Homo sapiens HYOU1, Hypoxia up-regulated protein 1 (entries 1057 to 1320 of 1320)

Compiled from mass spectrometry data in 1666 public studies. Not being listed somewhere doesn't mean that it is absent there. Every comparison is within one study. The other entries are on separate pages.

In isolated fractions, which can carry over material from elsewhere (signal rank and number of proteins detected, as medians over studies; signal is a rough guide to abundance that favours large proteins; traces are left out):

- PLB-985 cells, extracellular vesicles (Homo sapiens with Aspergillus fumigatus) [#340 of 1500 (1 study)]
- MCF-7 cells, extracellular vesicles [#400 of 2000 (4 studies, 200 to 580)]
- myotubes, culture medium [#440 of 2500 (1 study)]
- HCT116 cells, culture medium [#440 of 2500 (1 study)]
- Expi293F cells, extracellular vesicles [#480 of 2900 (1 study)]
- naive pluripotent stem cells, chromatin [#670 of 5600 (1 study)]
- BLaER1 cells, chromatin [#620 of 4800 (1 study)]
- gastric mucus, mucus [#280 of 970 (1 study)]
- THP-1 cells, culture medium [#400 of 2000 (1 study)]
- HEK293F cells, cytoplasm [#690 of 5700 (1 study)]
- Jurkat cells, extracellular vesicles [#620 of 4600 (1 study)]
- HEK293 cells, cytosol [#440 of 2200 (2 studies, 240 to 640)]
- retina, RIPA buffer extract [#640 of 4600 (1 study)]
- HFFF-TERT fibroblasts, cell surface [#410 of 1900 (2 studies, 330 to 490)]
- HCC4018 cells, culture medium [#370 of 1500 (1 study)]
- apoptotic bodies, extracellular vesicles [#460 of 2200 (1 study)]
- BJ fibroblasts, protein aggregates [#380 of 1500 (1 study)]
- aorta, anion exchange late peak [#410 of 1700 (1 study)]
- A549 cells, late endosomes (Homo sapiens with Influenza A virus) [#860 of 7200 (1 study)]
- retina, lysis buffer extract [#680 of 4400 (1 study)]
- ARPE-19 cells, early endosomes [#520 of 2600 (1 study)]
- brain microvascular endothelial cells, culture medium [#440 of 1700 (1 study)]
- RKO cells, culture medium [#510 of 2200 (1 study)]
- fibroblasts, cytosol (Homo sapiens with Murine respirovirus) [#840 of 5900 (1 study)]
- fibroblasts, cytosol [#880 of 6100 (1 study)]
- Caco-2 cells, culture medium [#510 of 2000 (1 study)]
- ASC52telo cells, extracellular vesicles [#720 of 3700 (1 study)]
- HEK293 cells, exported nanoparticle-condensate complexes [#610 of 2500 (1 study)]
- pancreatic stellate cells, culture medium [#560 of 2100 (1 study)]
- aorta, whole extract [#540 of 2000 (1 study)]
- KBM-7 cells, chromatin [#690 of 3200 (1 study)]
- platelets, secretome [#540 of 1900 (1 study)]
- MDA-MB-231 cells, sheddome supernatant [#560 of 2100 (1 study)]
- brain white matter, myelin [#870 of 4600 (1 study)]
- mesenchymal stromal cells, extracellular vesicles [#600 of 2200 (1 study)]
- C91/PL cells, virions (Homo sapiens with Human T-lymphotropic virus 1) [#590 of 2100 (1 study)]
- iPSC-derived motor neurons, synaptosomes [#760 of 3300 (1 study)]
- U937 cells, culture medium [#610 of 2100 (1 study)]
- C-33 A cells, cytoplasm [#640 of 2300 (1 study)]
- SW480 cells, culture medium [#960 of 5100 (1 study)]
- HEK293 cells, culture medium [#700 of 2500 (1 study)]
- liver, RIPA-soluble fraction [#670 of 2200 (1 study)]
- NCI-H358 tumoroids, extracellular matrix extract [#710 of 2500 (1 study)]
- glioblastoma cells, culture medium [#680 of 2300 (1 study)]
- 16HBE14o- cells, microvesicles (Homo sapiens with Mycobacteroides abscessus) [#960 of 4500 (1 study)]
- LS1034 cells, culture medium [#1100 of 5700 (1 study)]
- HCT116 cells, mitochondria [#770 of 2700 (1 study)]
- MDA-MB-231 cells, cytosol [#980 of 4200 (1 study)]
- KE-37 cells, centrosomes [#840 of 3000 (1 study)]
- BEAS-2B cells, nucleus [#920 of 3600 (1 study)]
- PNT2 cells, membranes [#860 of 3000 (1 study)]
- rhabdomyosarcoma cells, membranes [#1100 of 4500 (1 study)]
- HEK293 cells, nucleoplasm [#970 of 3400 (1 study)]
- vascular smooth muscle cells, extracellular vesicles [#1100 of 3900 (1 study)]
- hippocampus, lysis buffer extract [#1200 of 4300 (1 study)]

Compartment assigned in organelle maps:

- endoplasmic reticulum [U2OS cells, Flp-In 293 cells, MRC-5 cells, fibroblasts, HFFF2 cells, HEK293 cells, THP-1 cells, iNeurons, CFBE41o- cells, A549 cells]

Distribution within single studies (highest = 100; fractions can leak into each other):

- hCMEC/D3 cells crude membranes 100, HBMEC/ciB cells crude membranes 67, hCMEC/D3 cells plasma membrane 60, HBMEC/ciB cells plasma membrane 45
- HCC1569 cells 100, BT-549 cells 57, SK-BR-3 cells 52, HCC1187 cells 51, down to HCC1954 cells 30
- BT-20 cells 100, T47D cells 83, HCC38 cells 75, SUM149PT cells 72, down to HCC1419 cells 50
- cortical neurons 100, neural progenitor cells 71, induced pluripotent stem cells 39
- hepatocytes 100, hepatic stellate cells 33, Kupffer cells 25, liver sinusoidal endothelial cells 14
- induced pluripotent stem cells 100, HT-29 cells 92, RKO cells 51
- SUP-B15 cells cell surface 100, BV-173 cells cell surface 79, EBV B lymphoblastoid cells cell surface 68, RS4;11 cells cell surface 50, down to BEL-1 cells cell surface 20
- HL-60 cells 100, ME-1 cells 85, HEL92.1.7 cells 73, THP-1 cells 61, down to RS4;11 cells 10
- RPMI-7951 cells 100, A375 cells 99, SK-MEL-3 cells 95, SH-4 cells 63, down to G-361 cells 44
- 697 cells 100, A3 cells 78, BE-13 cells 67, MOLT-3 cells 61, down to COG-LL-402h cells 12
- SU.86.86 cells 100, TT cells 82, COR-L24 cells 65, KYSE-270 cells 42
- Hs 766T cells 100, AsPC-1 cells 78, PL45 cells 67, MIA PaCa-2 cells 29
- Caco-2 cells membranes 100, SK-BR-3 cells membranes 92, PNT2 cells membranes 24
- MKN cells 100, NUGC cells 24, HFE cells 20
- fractions of trophectoderm stem cells: whole 100, extracellular vesicles 50, nanovesicles 41
- PLC/PRF/5 cells 100, HepG2 cells 74, Huh7 cells 41, HuH-6 cells 32, down to PH5CH hepatocytes 15
- LPS141 cells 100, K562 cells 99, NCI-H1975 cells 82, NCI-H2030 cells 79, down to SK-MEL-2 cells 41
- AsPC-1 cells 100, SW1990 cells 85, Panc 10.05 cells 60, PANC-1 cells 59, down to MIA PaCa-2 cells 30
- HepG2 cells 100, MCF7 cells 63, LNCaP cells 50, GAMG cells 39, down to Jurkat cells 23
- PLC/PRF/5 cells 100, HepG2 cells 74, Huh7 cells 41, Huh-6 cells 32, down to PH5CM-LTb1 cells 14
- NCI-H1437 cells culture medium 100, NCI-H23 cells culture medium 34, NCI-H1975 cells culture medium 20
- GIN28 cells membranes 100, astrocytes membranes 43, GIN31 cells membranes 41, GIN8 cells membranes 36
- PANC-1 cells 100, PANC-1 and stellate cell co-culture 96, pancreatic stellate cells 18
- OVSAHO cells 100, KURAMOCHI cells 80, A2780 cells 42, CaOV3 cells 39, down to ES-2 cells 15
- fractions of neural stem cells: cytosol 100, whole 93, nucleus 40
- fractions of HEK293T cells: REEP5-positive ER membrane vesicles 100, microsomes 15, whole 5
- fractions of HEK293T cells: SEC61b-positive ER membrane vesicles 100, microsomes 17, whole 7
- fractions of aorta: anion exchange early peak 100, anion exchange late peak 80, whole extract 26
- fractions of MDA-MB-231 cells: motile vesicles 100, large extracellular vesicles 62, blebbisomes 53, small extracellular vesicles 29

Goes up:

- human 22Rv1 prostate cancer cells | PeS-9 (4 µM, 48 h) vs DMSO vehicle | 1.6x (n=3)
- human 22Rv1 prostate cancer cells vs human RWPE-1 benign prostate epithelial cells | 22Rv1 prostate cancer cells vs benign RWPE-1 cells, both in MEM | 3.3x (n=3)
- human A375 melanoma cells | tunicamycin vs untreated, in parental cells | 2.7x (n=3, technical repeats)
- human A549 lung carcinoma cells (lysate) | actinomycin D + nutlin-3a vs untreated | 1.7x (n=3)
- human A673 Ewing sarcoma cells with doxycycline-inducible EWSR1-FLI1 shRNA | doxycycline-induced EWSR1-FLI1 knockdown vs untreated | 2x (n=3)
- extracellular vesicles isolated from human amniotic fluid | term vs second trimester gestation | 1.9x (n=6)
- ascending colon biopsies from pediatric patients | Crohn's disease affected area vs control | 1.5x (n=32)
- ascending colon biopsies from pediatric patients | ulcerative colitis affected area vs control | 1.8x (n=30)
- primary B cells isolated from human peripheral blood and cultured | EBV infection (2 days) vs uninfected | 1.5x (n=3)
- primary B cells isolated from human peripheral blood and cultured | EBV infection (4 days) vs uninfected | 1.4x (n=3)
- primary B cells isolated from human peripheral blood and cultured | EBV infection (7 days) vs uninfected | 1.8x (n=3)
- primary B cells isolated from human peripheral blood and cultured | EBV infection (14 days) vs uninfected | 2.5x (n=3)
- primary B cells isolated from human peripheral blood and cultured | EBV infection (28 days) vs uninfected | 2.7x (n=3)
- sorted CD14++CD16- classical blood monocytes of adults | ARDS vs healthy control | 2.7x (n=4)
- extracellular vesicles released by primary human brain microvascular endothelial cells grown in culture | 50 µM morphine (24 h) vs untreated | 2.1x (n=3)
- extracellular vesicles released by primary human brain microvascular endothelial cells grown in culture | 100 µM morphine (24 h) vs untreated | 2.2x (n=3)
- surgically resected breast tissue from patients with triple-negative breast cancer | triple-negative breast tumor vs matched adjacent non-tumor tissue | 1.6x (n=9)
- human BxPC-3 pancreatic ductal adenocarcinoma cells | RS-35d (20 µM, 24 h) vs DMSO vehicle | 3x (n=3)
- human CD4+ T cells isolated from peripheral blood | anti-CD3/CD28 activation (12 h) vs unstimulated | 1.8x (n=3)
- primary chronic lymphocytic leukemia B cells from peripheral blood of patients, cultured ex vivo | 12 h after BCR stimulation vs before stimulation | 1.6x (n=6)
- primary chronic lymphocytic leukemia B cells from peripheral blood of patients, cultured ex vivo | 24 h after BCR stimulation vs before stimulation | 2.2x (n=6)
- primary chronic lymphocytic leukemia B cells from peripheral blood of patients, cultured ex vivo | 48 h after BCR stimulation vs before stimulation | 3.1x (n=6)
- primary chronic lymphocytic leukemia B cells from peripheral blood of patients, cultured ex vivo | 96 h after BCR stimulation vs before stimulation | 3.7x (n=6)
- newly synthesized secreted proteins in culture medium of patient-derived colon organoids | microsatellite stable colorectal cancer vs healthy colon | 3.7x (n=3)
- colorectal cancer patient-derived organoid cells expanded in culture | interferon gamma (600 ng/ml, 48 h) vs DMSO vehicle control | 1.5x (n=3)
- primary human coronary artery endothelial cells cultured for 7 days | 1% O2 vs 20% O2 for 7 days | 1.5x (n=5)
- cultured human cells | covalent PIN1 inhibitor CL41 vs DMSO | 1.3x (n=2)
- cultured human cells | STM METTL3 inhibitor vs DMSO | 1.5x (n=4)
- conditioned medium of human DiFi colorectal cancer cells | 3D bioreactor vs 2D plate culture, supermeres | 11x (n=3)
- pan-cytokeratin-positive keratinocytes laser-microdissected from FFPE skin biopsies of people | DRESS vs healthy skin | 1.6x (n=5)
- pan-cytokeratin-positive keratinocytes laser-microdissected from FFPE skin biopsies of people | toxic epidermal necrolysis vs healthy skin | 2x (n=5)
- human HCT116 cells with auxin-inducible degron-tagged UPF1 | auxin-induced UPF1 depletion (18 h) vs DMSO | 1.7x (n=5)
- human HCT116 cells with auxin-inducible degron-tagged UPF1 | auxin-induced UPF1 depletion (24 h) vs DMSO | 1.7x (n=4)
- human Flp-In T-REx HEK293 cells inducibly expressing V5-FLAG-tagged GCase or empty vector | E326K GCase overexpression vs empty vector | 2.4x (n=2)
- human Flp-In T-REx HEK293 cells inducibly expressing V5-FLAG-tagged GCase or empty vector | L444P GCase overexpression vs empty vector | 1.9x (n=2)
- human HEK293 cells | MRPS31 knockout vs wild type | 1.7x (n=4)
- human HFFF-TERT fibroblasts, cell-surface glycoprotein enrichment | vaccinia virus infection (18 h) vs mock | 2.1x (n=2)
- human HL-60 acute myeloid leukemia cells | venetoclax-azacitidine resistant subline vs parental | 1.6x (n=4)
- human HT-29 colorectal adenocarcinoma cells | 25 µM mitragynine (24 h) vs DMSO vehicle | 1.5x (n=5)
- human HT-29 colorectal adenocarcinoma cells | 50 µM mitragynine (24 h) vs DMSO vehicle | 1.6x (n=5)
- human Huh7.5 hepatoma cells transduced with lentivirus | dengue virus 2 infection vs mock, in empty-vector control cells | 1.8x (n=5)
- NP-40-insoluble fraction of human IMR90 lung fibroblasts | replicative senescent vs proliferative | 1.5x (n=4)
- human H9 embryonic stem cell-derived induced neurons at day 20 of differentiation | ATG12 knockout vs wild type | 1.4x (n=4)
- human iPSC-derived cells carrying doxycycline-inducible NGN2, cultured feeder-free | day 7 of neuronal induction vs undifferentiated iPSCs | 1.5x (n=3)
- human iPSC-derived cells carrying doxycycline-inducible NGN2, cultured feeder-free | day 14 of neuronal induction vs undifferentiated iPSCs | 1.5x (n=3)
- laser-microdissected inner epidermis (excluding stratum corneum) of human skin biopsies | lesional vs non-lesional skin of psoriasis patients | 2.1x (n=8)
- laser-microdissected inner epidermis (excluding stratum corneum) of human skin biopsies | lesional psoriasis skin vs healthy control skin | 2.2x (n=8)
- intestinal biopsies (ileum or colon) from newly diagnosed, treatment-naive patients and healthy controls | Crohn's disease vs healthy control | 1.5x (n=67)
- small extracellular vesicles from the supernatant of human iPSC-derived astrocytes | JC polyomavirus infection (day 28) vs mock infection | 1.6x (n=4)
- decellularized extracellular matrix deposited by iPSC-derived cardiac fibroblasts | pro-fibrotic conditions (no bFGF, higher seeding density) vs control (bFGF) | 2.3x (n=3)
- human Ff-I01 iPSCs differentiated into hepatocyte-like cells in 2D culture | day 4 of differentiation vs day 0 iPSCs | 1.9x (n=2)
- human Ff-I01 iPSCs differentiated into hepatocyte-like cells in 2D culture | day 7 of differentiation vs day 0 iPSCs | 1.7x (n=3)
- human Ff-I01 iPSCs differentiated into hepatocyte-like cells in 2D culture | day 9 of differentiation vs day 0 iPSCs | 1.4x (n=3)
- human Ff-I01 iPSCs differentiated into hepatocyte-like cells in 2D culture | day 11 of differentiation vs day 0 iPSCs | 2.1x (n=3); this study has 3 more such comparisons
- human K029A melanoma cells | chronic BRAF-inhibitor resistant vs parental, both DMSO-treated | 1.5x (n=3)
- formalin-fixed paraffin-embedded kidney transplant biopsies from patients | T-cell-mediated rejection vs stable graft function control | quantified only in TCMR (n=5, technical repeats)
- immortalized human KM155C25 skeletal muscle satellite cells | differentiation day 3 (72 h) vs proliferating myoblasts (day -1) | 1.6x (n=3)
- immortalized human KM155C25 skeletal muscle satellite cells | differentiation day 4 (96 h) vs proliferating myoblasts (day -1) | 1.9x (n=3)
- fresh-frozen tumour tissue from patients with liver or bile duct cancers | hepatocellular carcinoma vs intrahepatic cholangiocarcinoma on normal liver | 4x (n=6)
- liver tissue of hepatocellular carcinoma patients | hepatocellular carcinoma tumor vs matched adjacent non-tumor tissue | 1.6x (n=8)
- human LNCaP prostate cancer cells vs human RWPE-1 benign prostate epithelial cells | LNCaP prostate cancer cells vs benign RWPE-1 cells, both in MEM | 1.5x (n=3)
- human LNCaP cells | compound T (48 h) vs DMSO | 1.8x (n=3)
- human LUHMES cells differentiated towards neurons in culture | day 15 of differentiation vs day 0, wild type | 2.3x (n=3)
- lung tissue of non-small cell lung cancer patients | lung tumor vs normal tumor-adjacent tissue | 1.5x (n=25)
- airway cells laser-microdissected from human lung tissue sections | fibrotic honeycomb airways vs fibrotic uninvolved airways | 1.7x (n=10)
- monocyte-derived myeloid cells from healthy human blood donors vs monocytes from healthy human blood donors | M1 macrophages vs monocytes | 1.7x (n=3)
- human MCF10A cells | TGF-β1 (10 days) vs untreated | 1.6x (n=2)
- human MCF7 breast cancer cells | STARD7 shRNA knockdown vs control shRNA | 1.6x (n=3)
- human MDA-MB-231 breast cancer cells | palbociclib (7 days) vs DMSO, in serum-containing medium | 1.3x (n=2)
- human MDA-MB-231 breast cancer cells | palbociclib (7 days) vs DMSO, serum-free medium for the last 24 h | 1.3x (n=3)
- human MIA PaCa-2 pancreatic cancer cells | JPH203 vs untreated | 1.4x (n=3)
- primary human myotubes differentiated in culture from skeletal muscle myoblasts in serum-free medium | IGF1 supplementation vs none, day 3 of differentiation | 1.8x (n=4)
- neural progenitor cells differentiated from human induced pluripotent stem cells vs human induced pluripotent stem cells | neural progenitor cells vs pluripotent stem cells | 1.8x (n=6)
- human OE33 oesophageal adenocarcinoma cells | radioresistant OE33R vs parental radiosensitive OE33P | 1.6x (n=4)
- human OMM2.5 uveal melanoma cells expressing Cas9 with a doxycycline-inducible CDS2 sgRNA | doxycycline-induced CDS2 knockout vs DMSO vehicle | 1.4x (n=3)
- human pancreatic ductal adenocarcinoma cells | JWJ-01-306 (5 days) vs DMSO | 2.1x (n=3)
- human pancreatic ductal adenocarcinoma cells | sotorasib plus JWJ-01-306 vs sotorasib alone (5 days) | 1.6x (n=3)
- pancreatic cells differentiated in vitro from human embryonic stem cell line HUES8 | day 59 duct-like organoids vs day 13 pancreatic progenitors | 1.7x (n=3)
- human PC3 prostate cancer cells vs human RWPE-1 benign prostate epithelial cells | PC3 prostate cancer cells vs benign RWPE-1 cells, both in MEM | 2.3x (n=3)
- human PC3 cells | compound T (48 h) vs DMSO | 1.8x (n=3)
- human PC-3 prostate cancer cells | β-boswellic acid (50 µM, 48 h) vs untreated | 1.5x (n=3)
- in vitro differentiated human SGBS adipocytes | 10 µM TBBPA vs DMSO (8 days) | 1.8x (n=4)
- human SH-SY5Y neuroblastoma cells | retinoic acid in 10% FBS for 6 days vs undifferentiated | 1.8x (n=3)
- human SH-SY5Y neuroblastoma cells | retinoic acid then retinoic acid plus TPA in 10% FBS for 6 days vs undifferentiated | 2.3x (n=3)
- human SH-SY5Y neuroblastoma cells | retinoic acid in 3% FBS for 6 days vs undifferentiated | 1.7x (n=3)
- human SH-SY5Y neuroblastoma cells | retinoic acid then retinoic acid plus TPA in 3% FBS for 6 days vs undifferentiated | 2.2x (n=3)
- human SH-SY5Y neuroblastoma cells | differentiation for 10 days vs undifferentiated, wild type | 1.6x (n=3)
- patient-derived SU-DIPGXIII diffuse midline glioma cells | FB23-2 (8 µM, 24 h) vs DMSO | 2.3x (n=3)
- undifferentiated human THP-1 monocytic cells | 20 nm ammonium gold nanoparticles (15 µg/mL, 24 h) vs untreated | 1.5x (n=3)
- PMA-differentiated human THP-1 macrophages | MVA infection (12 h) vs mock-infected (12 h) | 1.4x (n=2)
- PMA-differentiated human THP-1 macrophages | MVA infection with cytosine arabinoside (12 h) vs mock-infected (12 h) | 1.3x (n=2)
- chromatin fraction of human U2OS cells | H2O2 (60 min) vs untreated | 1.5x (n=4)
- urothelial bladder cancer tissue from patients | stage T2-T3 grade 3 vs stage Ta grade 1 tumours | 2.1x (n=6)
- urine of adult people | CKD stage 3 vs healthy controls | 5.5x (n=6)
- urine of adult people | CKD stage 5 vs healthy controls | 6.9x (n=6)
- urine of adult people | CKD stage 5 vs CKD stage 1 | 3.5x (n=9)
- urine of people in living kidney transplantation | recipients 4 weeks after transplantation vs donors before transplantation | 4.4x (n=23)
- human VCaP prostate cancer cells after 2 days in hormone-deprived medium | 1 nM R1881 for 28 h vs DMSO | 2x (n=3)
- human WERI-RB1 retinoblastoma cells | etoposide-resistant WERI-ETOR vs parental WERI-RB1 | 2x (n=5)

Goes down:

- large extracellular vesicles isolated from blood plasma of healthy adults | 7 days storage vs immediate processing, citrate tube | 5x (n=3)
- engineered cardiac microtissues from human embryonic stem cell-derived cardiomyocytes and fibroblasts | hESC-macrophage engraftment vs no macrophages, day 14 | 1.6x (n=9)
- human cerebral organoids derived from stem cells | day 70 vs day 0 of differentiation | 1.3x (n=4)
- cerebrospinal fluid from human donors | 1% blood spike-in vs no blood | 3x (n=4)
- cultured human cells (FamC set) | Torin vs DMSO | 1.5x (n=4)
- microdissected parenchymal regions of pancreas from pancreatic ductal adenocarcinoma patients | neoplastic parenchyma vs histologically healthy acinar parenchyma | 2.6x (n=9)
- human HaCaT keratinocyte cell line | UVA irradiation (24 h) vs unirradiated | 2x (n=5)
- hepatic progenitor cells (day 9 of differentiation) derived from human embryonic stem cells | HNF4A DNA-binding domain deletion vs wild type, at day 9 | 2.6x (n=4)
- hepatic progenitor cells (day 9 of differentiation) derived from human embryonic stem cells | HNF4A SUMO consensus motif mutant (K365R, D367A) vs wild type, at day 9 | 1.8x (n=4)
- secretome (conditioned medium) of human Huh-7 cells | 5 uM alpha-amanitin (24 h) vs DMSO control | 1.6x (n=2)
- H9 human embryonic stem cells differentiating into induced neurons by NGN2 induction | day 4 vs day 0 of neuronal differentiation | 1.3x (n=2)
- human iPSC-derived cardiomyocytes | day 60 vs day 5 of maturation, wild type | 2.2x (n=3)
- RNA-crosslinked protein interphase (OOPS) from human KU812 cells | RUNX1 depletion vs control | 2.1x (n=3)
- human LNCaP prostate cancer cells grown as 3D organoids in matrix | bicalutamide-resistant vs parental | 1.6x (n=4)
- human LNCaP prostate cancer cells grown as 3D organoids in matrix | apalutamide-resistant vs parental | 1.6x (n=4)
- membrane proteins from human lung adenocarcinoma cell lines | CL1-5 cell line vs CL1-0 cell line | 2.3x (n=3)
- human MDA-MB-435 cells | CPYPP (10 µM, 24 h) vs untreated | 1.8x (n=2)
- WHO grade I meningioma tumour tissue from patients | formalin-fixed paraffin-embedded vs fresh frozen preservation | 1.5x (n=8)
- human MHH-ES-1 Ewing sarcoma cells with doxycycline-inducible EWSR1-FLI1 shRNA | doxycycline-induced EWSR1-FLI1 knockdown vs untreated | 1.8x (n=3)
- formalin-fixed paraffin-embedded pancreas tissue from people | acinar cell carcinoma vs normal | 2.6x (n=9)
- formalin-fixed paraffin-embedded pancreas tissue from people | pancreatoblastoma vs normal | 4.5x (n=9)
- formalin-fixed paraffin-embedded pancreas tissue from people | pancreatic ductal adenocarcinoma vs normal | 4x (n=9)
- human RD-ES Ewing sarcoma cells with doxycycline-inducible EWSR1-FLI1 shRNA | doxycycline-induced EWSR1-FLI1 knockdown vs untreated | 2.3x (n=3)
- human RPE1 cells arrested in G1 with palbociclib | enlarged cells vs contact-inhibited cells, both in palbociclib for 6 days | 1.4x (n=3)
- human SH-SY5Y neuroblastoma cells infected with Trypanosoma cruzi | ST8Sia2 siRNA silencing vs transfection reagent alone, both infected with T. cruzi | 2x (n=3)
- sonicate fluid from arthroplasty components removed at revision surgery from people | periprosthetic joint infection vs non-infectious arthroplasty failure | 1.8x (n=24)
- syncytiotrophoblasts differentiated in culture from human trophoblast stem cells | BAP1 overexpression vs control, after syncytiotrophoblast differentiation | 1.8x (n=3)
- formalin-fixed paraffin-embedded testis biopsies from men with azoospermia | Sertoli cell only syndrome vs obstructive azoospermia with normal spermatogenesis | 1.6x (n=9)
- trophoblast organoids derived from human trophoblast stem cells | BAP1 overexpression vs control | 2x (n=3)

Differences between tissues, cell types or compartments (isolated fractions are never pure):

- Homo sapiens | embryonal carcinoma cells vs foreskin fibroblasts | 1.9x higher (n=3)
- guanidine-HCl extracts of thoracic aortic aneurysm tissue from patients | anion exchange early peak vs protein extract | 3.7x higher (n=3)
- Homo sapiens ascites | EV-rich SEC fraction vs bulk protein SEC fraction | 42x higher (n=12)
- Homo sapiens | blood outgrowth endothelial cells vs umbilical vein endothelial cells, both untreated | 1.8x higher (n=3)
- extracellular vesicles isolated by density gradient from postmortem brain tissue of individuals with Alzheimer's disease | density fraction 4 (endo-lysosomal-enriched EVs) vs fraction 1 (plasma membrane-enriched EVs) | 2.5x higher (n=8)
- extracellular vesicles isolated by density gradient from postmortem brain tissue of individuals with Alzheimer's disease | density fraction 7 (mitochondria-enriched EVs) vs fraction 4 (endo-lysosomal-enriched EVs) | 1.9x higher (n=8)
- extracellular vesicles isolated by density gradient from postmortem brain tissue of individuals with Alzheimer's disease | density fraction 8 vs fraction 1 | 2.6x higher (n=5)
- archival FFPE triple-negative breast cancer tissue, laser-microdissected cellular neighborhoods | immune-enriched vs tumor-enriched cellular neighborhood | 1.6x lower (n=4)
- Homo sapiens cardiac progenitor cells extracellular vesicles | P1 subpopulation vs unfractionated bulk sEVs | 3x lower (n=4)
- small extracellular vesicles from human cardiac progenitor cell cultures, SEC-separated | P1 vs P2 subpopulation | 2.8x lower (n=4)
- FACS-sorted T cell populations from peripheral blood of healthy adult volunteers | MAIT cells vs non-MAIT CD3+ T cells | 1.9x higher (n=3)
- FACS-sorted T cell populations from peripheral blood of healthy adult volunteers | MAIT cells vs non-MAIT CD8+ T cells | 2.3x higher (n=3)
- Homo sapiens CD4+ T cells | membrane/organelle fraction vs cytosol, resting cells | 3x higher (n=3)
- Homo sapiens cerebrospinal fluid | extracellular vesicles vs input CSF | 3.3x lower (n=2, technical repeats)
- Homo sapiens cultured cells | nucleus vs cytoplasm in mock-infected cells | 16x lower (n=4)
- conditioned medium of human DiFi colorectal cancer cells | supermeres vs extracellular vesicle pellet, 2D culture | 20x lower (n=3)
- Homo sapiens | embryonic stem cells vs foreskin fibroblasts | 1.8x higher (n=3)
- Homo sapiens foreskin fibroblasts | nuclear vs cytoplasmic fraction, mock-infected | 8.1x lower (n=3)
- Homo sapiens HBMEC/ciB cells | plasma membrane vs crude membrane in HBMEC/ciB cells | 1.5x lower (n=3)
- Homo sapiens hCMEC/D3 cells | plasma membrane vs crude membrane in hCMEC/D3 cells | 1.7x lower (n=3)
- Homo sapiens | immortalized HCMEC/D3 cells vs primary HBMVEC | 2.4x lower (n=3)
- Homo sapiens HEK293F cells | nuclear fraction vs cytoplasmic fraction | 9.6x lower (n=4)
- human HEK293T cells expressing cleavable epitope-tagged REEP5 | microsomes vs cell lysate | 2.6x higher (n=3)
- human HEK293T cells expressing cleavable epitope-tagged SEC61b | microsomes vs cell lysate | 2.4x higher (n=3)
- Homo sapiens | HepG2 cells vs PH5CH hepatocytes | 4.8x higher (n=3)
- Homo sapiens | Huh-7 Lunet hepatoma cells vs HEK293 cells | 2.7x higher (n=4)
- Homo sapiens | hiPS cells vs HEK293 cells, both carrying inducible KRAB-dCas9 | 2.6x higher (n=3)
- extracellular vesicles from conditioned medium of human Jurkat cells | 100,000 g pellet vs 10,000 g pellet | 2x lower (n=3)
- Homo sapiens | KURAMOCHI vs NIHOVCAR3 cells | 3.4x higher (n=6)
- Homo sapiens | KURAMOCHI vs CAOV3 cells | 2x higher (n=6)
- Homo sapiens | liver sinusoidal endothelial cells vs hepatocytes | 5.5x lower (n=3)
- Homo sapiens | low-density vs normal-density neutrophils, both from G-CSF-treated donors | 2.7x higher (n=6)
- Homo sapiens | low-density vs normal-density neutrophils, both after surgery | 2.9x higher (n=4)
- Homo sapiens | MCF-7 vs HEK293 cells | 2.4x higher (n=3)
- extracellular vesicles from human MDA-MB-231 breast cancer cells | MoVes vs small EVs | 3.5x higher (n=3)
- Homo sapiens | monocytes vs CD8+ T cells | 2.5x higher (n=4)
- human neural stem cells | nucleus vs whole cell input | 2.2x lower (n=4)
- human neural stem cells | nucleus vs cytosol | 2.5x lower (n=4)
- Homo sapiens | stroma vs tumor epithelium | 2.4x lower (n=15)
- Homo sapiens | RKO cells vs iPSCs | 2x lower (n=3)
- Homo sapiens | SCC-25 cells vs HSC-6 cells | 2.4x higher (n=3)
- human SW480 colorectal cancer cells | small extracellular vesicles vs cell lysate | 11x lower (n=3)
- human SW480 colorectal cancer cells | large extracellular vesicles vs cell lysate | 10x lower (n=3)
- human SW620 colorectal cancer cells | small extracellular vesicles vs cell lysate | 35x lower (n=3)
- human SW620 colorectal cancer cells | large extracellular vesicles vs cell lysate | 13x lower (n=3)
- Homo sapiens | fibroblast-like synoviocytes vs mesenchymal stromal cells | 2.2x lower (n=5)
- Homo sapiens trophectoderm stem cells | extruded nanovesicles vs whole cell lysate | 2.7x lower (n=5)
- Homo sapiens trophectoderm stem cells | extracellular vesicles vs whole cell lysate | 1.9x lower (n=6)
- laser-microdissected formalin-fixed post-mortem human brain tissue | white matter vs cortex in control brain | 2x lower (n=3)

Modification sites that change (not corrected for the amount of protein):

- S567 phosphorylation (Q9Y4L1): differentiated human SGBS adipocytes at day 12 | 2 µM rosiglitazone vs solvent control | 1.8x higher (n=4)
- T590 phosphorylation (Q9Y4L1): human HepG2 cells | 10% serum (10 min) vs untreated | 21x lower (n=4)